Cavia porcellus UMP-CMP kinase (CMPK1) [A0A286XQT2]

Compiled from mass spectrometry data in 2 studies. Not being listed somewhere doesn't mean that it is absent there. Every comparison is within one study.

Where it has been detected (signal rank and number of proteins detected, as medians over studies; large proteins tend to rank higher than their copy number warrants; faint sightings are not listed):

• sclera | no. 730 of 6100 (1 study)
• choroid | no. 1100 of 6700 (1 study)
• retina | no. 1200 of 6600 (1 study)
• cochlea | no. 790 of 1300 (1 study)